Positive-mode metabolites of an extensively drug-resistant Mycobacterium tuberculosis strain grown on filters

An extensively drug-resistant Mycobacterium tuberculosis strain was grown on agar-supported filters to mid-log phase without added trehalose. It was then quenched in cold organic solvent, lysed with beads and profiled by reversed-phase LC-MS in positive mode. Extensive drug resistance classically means resistance to isoniazid and rifampicin plus a fluoroquinolone and a second-line injectable drug.

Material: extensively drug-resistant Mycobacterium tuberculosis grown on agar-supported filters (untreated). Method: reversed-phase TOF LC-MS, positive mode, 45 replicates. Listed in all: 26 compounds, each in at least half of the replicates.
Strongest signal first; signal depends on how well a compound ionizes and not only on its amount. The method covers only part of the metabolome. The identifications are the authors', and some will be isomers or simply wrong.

• Pyroglutamic acid
• 3-Aminoisobutyric acid
• GABA
• beta-Alanine
• Alanine
• 5'-Methylthioadenosine
• Leucine
• Homoserine
• Threonine
• D-Alanyl-D-alanine
• O-Acetylhomoserine
• Aspartic acid
• 4-Aminobutyraldehyde
• 2-Aminoadipic acid
• 2-Acetylaminoadipic acid
• Tryptophan
• Citrulline
• Arginine
• Lysine
• Guanine
• 4-Guanidinobutanal
• 4-Acetamidobutanal
• Guanosine
• 2-Aminoadipate 6-semialdehyde
• Histidine
• Ornithine

After pyroglutamic acid, the strongest signals are 3-aminoisobutyric acid and GABA, followed by beta-alanine and alanine.